PC 19:0_18:1

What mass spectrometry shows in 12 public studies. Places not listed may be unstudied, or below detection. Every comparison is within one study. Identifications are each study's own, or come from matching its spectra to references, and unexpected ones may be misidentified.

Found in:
blood plasma (Homo sapiens)  3 studies
liver (Mus musculus)  3 studies
MIA PaCa-2 cells (Homo sapiens)  2 studies
skeletal muscle (Danio rerio)  1 study
dorsolateral prefrontal cortex (Homo sapiens)  1 study
adrenal gland (Mus musculus)  1 study
brown adipose tissue (Mus musculus)  1 study
ear skin (Mus musculus)  1 study
skeletal muscle (Mus musculus)  1 study
heart (Mus musculus)  1 study
mPDAC1 cells (Mus musculus)  1 study
pancreatic cancer cells (Mus musculus)  1 study
brain (Mus musculus)  1 study

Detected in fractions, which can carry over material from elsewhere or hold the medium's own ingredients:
heart, mitochondria (Mus musculus)  1 study

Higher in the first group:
lipid-depleted vs lipid-replete serum, in TIFM — KrasG12D; Trp53-null mouse pancreatic ductal adenocarcinoma cells (mPDAC1) cultured in TIFM — 2.4-fold (n=3)
arginine supplementation (1.149 mM) vs none, in TIFM with lipid-replete serum — KrasG12D; Trp53-null mouse pancreatic ductal adenocarcinoma cells (mPDAC1) cultured in TIFM supplemented with 1.149 mM arginine vs KrasG12D; Trp53-null mouse pancreatic ductal adenocarcinoma cells (mPDAC1) cultured in TIFM — 2.7-fold (n=3)